## tpiA (Triosephosphate isomerase), Pseudomonas putida

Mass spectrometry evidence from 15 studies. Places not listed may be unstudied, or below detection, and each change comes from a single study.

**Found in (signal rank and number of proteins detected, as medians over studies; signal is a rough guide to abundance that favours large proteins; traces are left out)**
  cultured cells [rank 640 of 2000 (15 studies, middle half 570 to 760)]

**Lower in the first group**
  engineered Pseudomonas putida KT2440 strain grown in M9 minimal medium | L-malate added to D-alanine vs D-alanine alone | 2x (n=3)
  Pseudomonas putida KT2440 wild-type strain cultures | acetate vs glucose as carbon source | 1.9x (n=3)
  Pseudomonas putida KT2440 wild-type strain cultures | glucose with acetate vs glucose alone | 1.9x (n=3)
  Pseudomonas putida KT2440 CRISPRi strains engineered for isoprenol production | CRISPRi PP_0813+PP_0814+PP_0815 vs control strain | 1.7x (n=3)
  genome-reduced Pseudomonas putida KT2440 SEM1.4 cells grown on acetate minimal medium | acetate-evolved clone vs parental strain, both grown in 100 mM acetate | 1.7x (n=4)
  genome-reduced Pseudomonas putida KT2440 SEM1.4 cells grown on acetate minimal medium | gacA E197K and fabB L77P double mutant vs parental strain, both grown in 100 mM acetate | 1.7x (n=4)